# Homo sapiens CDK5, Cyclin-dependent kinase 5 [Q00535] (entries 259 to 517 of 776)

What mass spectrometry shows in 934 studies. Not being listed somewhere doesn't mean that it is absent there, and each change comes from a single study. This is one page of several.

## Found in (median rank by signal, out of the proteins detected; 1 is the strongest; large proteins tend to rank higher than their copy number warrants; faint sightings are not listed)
  epithelial cells: no. 1700 of 2900 (1 study)
  NB4 cells: no. 2200 of 4900 (2 studies, 1200 to 3100)
  RD cells: no. 2700 of 7700 (2 studies, 2600 to 2800)
  A1847 cells: no. 2100 of 4400 (1 study)
  WM-266-4 cells: no. 1500 of 2500 (1 study)
  MCF-7 cells: no. 2300 of 5600 (24 studies, middle half 1800 to 2800)
  UT-7 cells: no. 2400 of 5900 (1 study)
  CD34+ hematopoietic stem/progenitor cells: no. 2600 of 7000 (1 study)
  Caco-2 cells: no. 2300 of 5200 (5 studies, 1500 to 4300)
  brain organoids (Homo sapiens with Oropouche virus): no. 2300 of 5200 (1 study)
  hTERT RPE-1 cells: no. 2700 of 7100 (3 studies, 2400 to 2700)
  Ewing sarcoma xenograft tumors (Homo sapiens with Mus musculus): no. 2400 of 5600 (1 study)
  HFFF2 cells: no. 2600 of 6700 (1 study)
  blood outgrowth endothelial cells: no. 2900 of 8300 (1 study)
  exocrine pancreas parenchyma: no. 2400 of 5900 (1 study)
  pheochromocytoma cells: no. 1900 of 3600 (1 study)
  A549 cells (Homo sapiens with Influenza B virus): no. 2300 of 5300 (1 study)
  aortic smooth muscle cells: no. 2300 of 5300 (1 study)
  KURAMOCHI cells: no. 2300 of 5100 (1 study)
  AML blasts: no. 2400 of 5800 (2 studies, 2400 to 2500)
  RCC4 cells: no. 2500 of 6300 (1 study)
  cardiac fibroblasts: no. 1600 of 2400 (1 study)
  Calu-3 cells (Homo sapiens with Severe acute respiratory syndrome coronavirus 2): no. 2800 of 7400 (3 studies, 2300 to 3200)
  SK-N-BE(2) cells (Homo sapiens with Human alphaherpesvirus 3): no. 2400 of 5600 (1 study)
  KM12 cells: no. 2600 of 6700 (1 study)
  cardiac endothelial cells: no. 3000 of 8400 (1 study)
  SW480 cells: no. 2800 of 7400 (6 studies, 2200 to 3300)
  iPSC-derived cardiomyocytes: no. 3000 of 8800 (2 studies, 2500 to 3500)
  RD cells (Homo sapiens with Enterovirus A71): no. 1600 of 2600 (1 study)
  KM12SM cells: no. 2600 of 6700 (1 study)
  Huh7 cells (Homo sapiens with MERS coronavirus): no. 2700 of 6900 (1 study)
  HLE-B3 cells: no. 2200 of 4600 (1 study)
  MEG-01 cells: no. 2800 of 7300 (2 studies, 2200 to 3300)
  neural stem cells: no. 3000 of 8400 (2 studies, 2500 to 3400)
  CD8+ T cells: no. 1800 of 2900 (1 study)
  BLM cells: no. 2900 of 7700 (1 study)
  bone marrow plasma cells: no. 2300 of 4900 (2 studies, 1800 to 2800)
  bone marrow mesenchymal stromal cells: no. 2500 of 5800 (1 study)
  HFFF-TERT fibroblasts (Homo sapiens with Human betaherpesvirus 5): no. 2800 of 7000 (2 studies, 2400 to 3100)
  MelJuSo cells: no. 2700 of 6700 (1 study)
  OPM-2 cells: no. 3000 of 8100 (1 study)
  BT40 cells: no. 2200 of 4600 (1 study)
  iPSC-derived astrocytes: no. 2700 of 6800 (4 studies, 2300 to 4700)
  lung: no. 2700 of 6700 (4 studies, 1600 to 3600)
  DU145 cells: no. 2600 of 6200 (2 studies, 2200 to 3000)
  blood neutrophils: no. 2100 of 4000 (6 studies, 1500 to 2500)
  NT2-D1 cells: no. 2400 of 5000 (1 study)
  LM2 cells: no. 2900 of 7400 (1 study)
  adrenal gland: no. 2800 of 6900 (2 studies, 2400 to 3200)
  Caco-2 cells (Homo sapiens with Severe acute respiratory syndrome coronavirus 2): no. 2400 of 5100 (4 studies, 2200 to 2400)
  RPE1 cells: no. 2300 of 4600 (3 studies, 1800 to 2600)
  P12-ICHIKAWA cells: no. 1900 of 3300 (1 study)
  CaOV3 cells: no. 2400 of 5000 (1 study)
  DKFZ-BT40 cells: no. 2500 of 5600 (1 study)
  SCC13 cells: no. 2200 of 4400 (1 study)
  NCI-H929 cells: no. 3100 of 8500 (1 study)
  bone marrow mesenchymal stem cells: no. 2500 of 5500 (2 studies, 2200 to 2700)
  subcutaneous adipose tissue: no. 2100 of 3900 (1 study)
  ovarian tumor: no. 2900 of 7300 (3 studies, 2800 to 4300)
  ACHN cells: no. 2000 of 3400 (1 study)
  SW620 cells: no. 2800 of 6700 (4 studies, 2500 to 3400)
  neuroepithelial stem cells: no. 1900 of 3200 (1 study)
  VCaP cells: no. 2700 of 6300 (2 studies, 2600 to 2700)
  dermal fibroblasts: no. 2600 of 6100 (4 studies, 2400 to 3100)
  organotypic epidermis: no. 2800 of 6700 (1 study)
  LUHMES cells: no. 2300 of 4700 (2 studies, 1700 to 3000)
  differentiated neurons: no. 1900 of 3200 (1 study)
  SUM159PT cells: no. 2500 of 5600 (5 studies, 1300 to 3000)
  adipocytes: no. 1900 of 3000 (1 study)
  PL45 cells: no. 1700 of 2500 (1 study)
  retinal pigment epithelium: no. 2900 of 7100 (1 study)
  skeletal muscle myotubes: no. 2000 of 3600 (1 study)
  kidney tubulointerstitium: no. 2800 of 6800 (1 study)
  A549 cells: no. 2800 of 6500 (24 studies, middle half 2300 to 3200)
  stem cell-derived islets: no. 2400 of 4700 (1 study)
  AC16 cells: no. 2800 of 6500 (2 studies, 2500 to 3000)
  THP-1 cells: no. 2500 of 5100 (15 studies, middle half 2000 to 3100)
  mesangial cells: no. 2900 of 6800 (1 study)
  midbrain organoids: no. 2700 of 6300 (1 study)
  iPSC-derived astrocytes (Homo sapiens with JC polyomavirus): no. 3000 of 7600 (1 study)
  iPSC-derived endothelial cells: no. 2800 of 6700 (1 study)
  LS174T cells: no. 2400 of 4700 (2 studies, 2100 to 2700)
  hepatocyte spheroids: no. 1900 of 3100 (1 study)
  HCT116 cells: no. 2800 of 6500 (20 studies, middle half 2400 to 3200)
  medulla oblongata: no. 1900 of 2900 (1 study)
  T cells: no. 2100 of 3700 (4 studies, 1600 to 3100)
  liver metastasis: no. 2900 of 7000 (1 study)
  MIA PaCa-2 cells: no. 2800 of 6500 (6 studies, 2500 to 3400)
  HL-60 cells: no. 2600 of 5500 (4 studies, 1300 to 3000)
  pancreatic duct-like organoids: no. 2500 of 5000 (2 studies, 2400 to 2600)
  skin: no. 2300 of 4400 (2 studies, 1700 to 3000)
  A431 cells: no. 2800 of 6200 (2 studies, 2700 to 2800)
  Caki-2 cells: no. 2000 of 3300 (1 study)
  mature monocyte-derived dendritic cells: no. 2200 of 3800 (1 study)
  skin fibroblasts: no. 2300 of 4400 (5 studies, 1900 to 4500)
  RS4;11 cells: no. 2700 of 5800 (1 study)
  aortic endothelial cells: no. 2800 of 6100 (2 studies, 2100 to 3500)
  RPMI-8226 cells: no. 2800 of 6200 (2 studies, 2500 to 3100)
  OECM-1 cells: no. 2900 of 6700 (1 study)
  urinary bladder: no. 2400 of 4600 (1 study)
  OCI cells: no. 1900 of 2900 (1 study)
  epidermis of skin equivalent: no. 2200 of 3700 (1 study)
  T-REx-293 cells: no. 3000 of 7100 (2 studies, 2600 to 3400)
  A673 cells: no. 2800 of 5900 (2 studies, 1800 to 3700)
  ARPE-19 cells: no. 2900 of 6600 (2 studies, 2300 to 3500)
  melanoma: no. 3100 of 7300 (3 studies, 880 to 3500)
  cancer cell lines: no. 3000 of 6900 (2 studies, 2800 to 3100)
  lung endothelial cells: no. 3300 of 8500 (1 study)
  SK-MEL-239 cells: no. 2500 of 4700 (1 study)
  SiHa cells (Homo sapiens with Human papillomavirus type 16): no. 2300 of 3900 (1 study)
  low-grade serous ovarian carcinoma cell lines: no. 2700 of 5500 (1 study)
  keratinocytes: no. 2300 of 4200 (1 study)
  MCF10A cells: no. 3100 of 7300 (4 studies, 1600 to 3800)
  Ewing sarcoma cells: no. 3100 of 7300 (1 study)
  HUVEC: no. 2900 of 6500 (5 studies, 2900 to 3200)
  THP-1 cells (Homo sapiens with Semliki Forest virus): no. 2600 of 4900 (1 study)
  Kasumi-1 cells: no. 2600 of 5200 (2 studies, 2300 to 3000)
  monocyte-derived mature dendritic cells (Homo sapiens with Human alphaherpesvirus 2): no. 2300 of 3900 (1 study)
  kidney endothelial cells: no. 3400 of 8500 (1 study)
  A549 cells (Homo sapiens with Human adenovirus C serotype 5): no. 2800 of 5600 (1 study)
  HaCaT cells: no. 2800 of 5800 (5 studies, 1100 to 3900)
  brain endothelial cells: no. 3400 of 8500 (1 study)
  tear fluid: no. 2100 of 3100 (3 studies, 1500 to 2200)
  H4 cells: no. 2600 of 5100 (1 study)
  Panc-1 cells: no. 3000 of 6600 (5 studies, 1800 to 3500)
  OCI-AML2 cells: no. 2700 of 5200 (2 studies, 2300 to 3100)
  colon cancer cells: no. 2900 of 6100 (1 study)
  coronary artery endothelial cells: no. 2600 of 4800 (2 studies, 2100 to 3000)
  ML-2 cells: no. 2800 of 5800 (1 study)
  skin organoid epidermis: no. 3100 of 7100 (1 study)
  iPSC-derived cardiac cells: no. 3100 of 6800 (1 study)
  blood platelets: no. 2400 of 4100 (1 study)
  KBM-7 cells: no. 3200 of 7500 (1 study)
  pancreatic stellate cells: no. 2400 of 4200 (1 study)
  PSN1 cells: no. 3500 of 8900 (1 study)
  renal proximal tubular epithelial cells: no. 3200 of 7500 (1 study)
  mature monocyte-derived dendritic cells (Homo sapiens with human herpesvirus 2): no. 2300 of 3800 (1 study)
  HepG2 cells: no. 3000 of 6400 (18 studies, middle half 2400 to 3200)
  paraganglioma: no. 2200 of 3500 (1 study)
  VL-17A cells: no. 2900 of 6100 (1 study)
  PLB-985 cells: no. 2900 of 5900 (1 study)
  monocyte-derived mature dendritic cells: no. 2300 of 3900 (1 study)
  A549 cells (Homo sapiens with Severe acute respiratory syndrome coronavirus 2): no. 2900 of 6000 (2 studies, 2700 to 3100)
  liver endothelial cells: no. 3400 of 8400 (1 study)
  AGS cells: no. 2700 of 5300 (3 studies, 1800 to 2800)
  HCC1937 cells: no. 2400 of 4100 (1 study)
  low-density neutrophils: no. 2100 of 3200 (1 study)
  BJ-5ta cells: no. 3000 of 6400 (1 study)
  colon mucosa: no. 2500 of 4200 (1 study)
  renal proximal tubular epithelial cells (Homo sapiens with BK polyomavirus): no. 3300 of 7500 (1 study)
  UM-UC-3 cells: no. 2100 of 3100 (1 study)
  ECRF24 cells: no. 2200 of 3300 (1 study)
  hepatocytes: no. 2500 of 4500 (1 study)
  MDA-MB-231 cells: no. 2900 of 5900 (19 studies, middle half 2200 to 3400)
  HFF-1 cells: no. 2600 of 4700 (4 studies, 2000 to 3200)
  granulosa cells: no. 2600 of 4600 (3 studies, 1900 to 2800)
  OCI-Ly1 cells: no. 3400 of 7900 (1 study)
  Calu-3 cells: no. 3300 of 7400 (2 studies, 3200 to 3400)
  intestinal organoid monolayers (Homo sapiens with microbial community): no. 3000 of 6300 (1 study)
  dermal lymphatic endothelial cells: no. 2600 of 4600 (1 study)
  HEK293T cells (Homo sapiens with Severe acute respiratory syndrome coronavirus 2): no. 2800 of 5200 (1 study)
  SKM-1 cells: no. 3000 of 6000 (1 study)
  skin tumor: no. 3100 of 6500 (1 study)
  trophectoderm-like cells: no. 3600 of 8600 (1 study)
  HFFF-TERT fibroblasts (Homo sapiens with human cytomegalovirus): no. 2900 of 5800 (1 study)
  tonsil: no. 2300 of 3600 (2 studies, 1400 to 3200)
  C-28/I2 cells: no. 2400 of 3800 (1 study)
  RC-K8 cells: no. 3400 of 7800 (1 study)
  colorectal tumor: no. 3000 of 6100 (3 studies, 2200 to 4300)
  SKOV3-IP1 cells: no. 3100 of 6300 (1 study)
  A549-ACE2 cells: no. 2800 of 5100 (3 studies, 2700 to 3800)
  monocyte-derived mature dendritic cells (Homo sapiens with Human alphaherpesvirus 1): no. 2400 of 3900 (1 study)
  LS1034 cells: no. 3500 of 7900 (1 study)
  synovial fibroblasts: no. 3000 of 6000 (1 study)
  iPSC-derived podocytes: no. 2300 of 3400 (1 study)
  Caki-1 cells: no. 2300 of 3400 (1 study)
  cancer-associated fibroblasts: no. 3200 of 6700 (2 studies, 2900 to 3600)
  imBMEP-A cells: no. 2400 of 3500 (1 study)
  HepAD38 cells: no. 2600 of 4400 (1 study)
  choroid plexus organoids: no. 3200 of 6300 (1 study)
  hepatic stellate cells: no. 3200 of 6400 (1 study)
  IGROV1 cells: no. 2900 of 5200 (1 study)
  MM6 cells: no. 3100 of 5900 (1 study)
  peripheral blood leukemia cells: no. 3000 of 5600 (3 studies, 2900 to 3800)
  coronary artery smooth muscle cells: no. 2500 of 3800 (1 study)
  A549 cells (Homo sapiens with Simian adenovirus Y25 with Severe acute respiratory syndrome coronavirus 2): no. 3200 of 6400 (1 study)
  A549-ACE2 cells (Homo sapiens with Severe acute respiratory syndrome coronavirus 2): no. 2900 of 5200 (3 studies, 2700 to 3700)
  OMM2.5 cells: no. 2300 of 3400 (1 study)
  LM3 cells: no. 2900 of 5300 (1 study)
  DLD-1 cells: no. 3600 of 7800 (4 studies, 2800 to 4200)
  jejunal enterocytes: no. 3200 of 6200 (1 study)
  AML cells: no. 3200 of 6000 (3 studies, 2800 to 3800)
  EOL-1 cells: no. 3100 of 5900 (1 study)
  H4 neuroglioma cells: no. 2400 of 3500 (1 study)
  JJN-3 cells: no. 3800 of 8400 (1 study)
  Mono-Mac-6 cells: no. 3200 of 6000 (1 study)
  OVCAR-3 cells: no. 3800 of 8700 (2 studies, 3300 to 4400)
  pancreatic islets: no. 3400 of 6900 (1 study)
  HFF-1 cells (Homo sapiens with Human betaherpesvirus 5): no. 2900 of 5100 (1 study)
  monocytes: no. 2600 of 3900 (1 study)
  valve interstitial cells: no. 3600 of 7600 (1 study)
  451Lu cells: no. 2600 of 4000 (1 study)
  intermediate monocytes: no. 2700 of 4100 (1 study)
  peripheral blood mononuclear cells: no. 3300 of 6300 (3 studies, 1300 to 3700)
  breast tumor: no. 2900 of 4900 (3 studies, 2500 to 3700)
  BT-549 cells: no. 3500 of 7000 (3 studies, 1500 to 4300)
  SK-HEP-1 cells: no. 2500 of 3600 (1 study)
  myocardium: no. 3300 of 6000 (1 study)
  PL-21 cells: no. 3200 of 5700 (1 study)
  dental pulp stem cells: no. 2800 of 4400 (1 study)
  LP-1 cells: no. 3800 of 8100 (1 study)
  HEL cells: no. 3100 of 5500 (1 study)
  pancreatic stroma: no. 3100 of 5300 (1 study)
  mature monocyte-derived dendritic cells (Homo sapiens with human herpesvirus 1): no. 2600 of 3800 (1 study)
  luminal progenitor cells: no. 3300 of 5800 (1 study)
  liver: no. 3000 of 5000 (12 studies, middle half 2700 to 3200)
  gastric cancer cell lines: no. 3700 of 7500 (1 study)
  patient-derived glioblastoma cells: no. 2700 of 4100 (1 study)
  MOLM-13 cells: no. 3300 of 5800 (3 studies, 1900 to 3400)
  A549-ACE2 cells (Homo sapiens with Severe acute respiratory syndrome-related coronavirus): no. 3000 of 4800 (1 study)
  embryonic stem cells: no. 3600 of 7100 (4 studies, 2800 to 5200)
  pluripotent stem cells: no. 3200 of 5600 (1 study)
  fibroblasts (Homo sapiens with Murine respirovirus): no. 3700 of 7300 (1 study)
  hESC-derived organoids: no. 3600 of 7200 (1 study)
  OCI-AML5 cells: no. 3300 of 5900 (1 study)
  CD4+CCR6+ T cells: no. 3000 of 5000 (1 study)
  umbilical vein endothelial cells: no. 3400 of 6200 (2 studies, 3000 to 3800)
  ChiPS4 cells: no. 2700 of 3900 (1 study)
  pleura: no. 3200 of 5500 (1 study)
  hCMEC/D3 cells: no. 3200 of 5500 (2 studies, 2200 to 4300)
  kidney organoids: no. 2800 of 4200 (1 study)
  DKFZ-BT66 cells: no. 3300 of 5700 (1 study)
  primary hepatocytes: no. 3200 of 5400 (2 studies, 3100 to 3400)
  K029A cells: no. 3600 of 6600 (1 study)
  U2OS cells: no. 4000 of 8300 (4 studies, 3000 to 4600)
  SD-1 cells: no. 3300 of 5700 (1 study)
  HBEC3-KT cells: no. 3000 of 4600 (1 study)
  induced pluripotent stem cells: no. 3900 of 7900 (12 studies, middle half 3200 to 4200)
  SU.86.86 cells: no. 3900 of 7900 (1 study)
  kidney tubules: no. 3100 of 5000 (1 study)
  MRC-5 cells: no. 3400 of 5900 (1 study)
  lung adenocarcinoma cells: no. 3700 of 7100 (2 studies, 3100 to 4300)
  bladder cancer cell lines: no. 3100 of 4900 (1 study)
  articular chondrocytes: no. 3800 of 7200 (1 study)
  CD8+ CAR-T cells: no. 3600 of 6400 (1 study)
  jejunal mucosa: no. 3600 of 6400 (1 study)
  IMR-90 cells: no. 3900 of 7500 (1 study)
  N/TERT keratinocytes: no. 3100 of 4700 (1 study)
  pancreas: no. 3600 of 6300 (2 studies)
  pancreatic tumor: no. 4100 of 8200 (2 studies, 3300 to 4900)
  pancreatic neuroendocrine neoplasm: no. 3800 of 7000 (1 study)
  right atrium: no. 3300 of 5200 (2 studies, 2900 to 3700)
  fibroblasts: no. 3700 of 6800 (5 studies, 2700 to 4900)
  KYSE-270 cells: no. 4100 of 8300 (1 study)
  oral squamous cell carcinoma: no. 3100 of 4600 (1 study)
  OV231 cells: no. 3900 of 7200 (1 study)
  HEL92.1.7 cells: no. 3500 of 5800 (1 study)
  CD4+ T cells: no. 4000 of 7700 (2 studies, 3000 to 5100)
  T2 cells: no. 3100 of 4700 (1 study)